== Vitis vinifera DUF6817 domain-containing protein (VIT_10s0071g00840) ==

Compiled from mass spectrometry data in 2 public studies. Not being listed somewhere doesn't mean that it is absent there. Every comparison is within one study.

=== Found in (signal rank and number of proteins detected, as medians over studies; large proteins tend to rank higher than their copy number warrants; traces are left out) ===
- berry skin (Vitis vinifera with Vitis labrusca); no. 83 of 820 (1 study)
- berry skin (Vitis vinifera with Vitis berlandieri with Vitis riparia); no. 320 of 1000 (1 study)
- berry mesocarp; no. 380 of 1400 (1 study)
- berry skin; no. 380 of 1000 (1 study)

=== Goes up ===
- veraison vs pre-veraison [berry mesocarp of Niagara Rosada grapevine]: 2x (n=3)

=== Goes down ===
- post-veraison vs veraison [berry mesocarp of Niagara Rosada grapevine]: 2.2x (n=3)